Title: SIGIRR, Single Ig and TIR domain containing in Sus scrofa [I3LD75]

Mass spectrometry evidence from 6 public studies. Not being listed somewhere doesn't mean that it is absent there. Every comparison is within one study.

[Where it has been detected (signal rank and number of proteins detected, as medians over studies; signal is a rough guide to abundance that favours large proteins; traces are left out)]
• pancreas | #2800 of 6500 (2 studies, 1600 to 3900)
• endometrium | #3000 of 5100 (1 study)
• liver | #3300 of 5600 (1 study)
• pancreatic ductal organoids | #4100 of 8300 (1 study)

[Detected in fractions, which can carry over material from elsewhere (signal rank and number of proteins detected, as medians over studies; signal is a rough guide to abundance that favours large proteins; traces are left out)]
• gastric parietal cells, tubulovesicles | #470 of 2400 (1 study)
• gastric parietal cells, stimulation-associated vesicles | #540 of 2400 (1 study)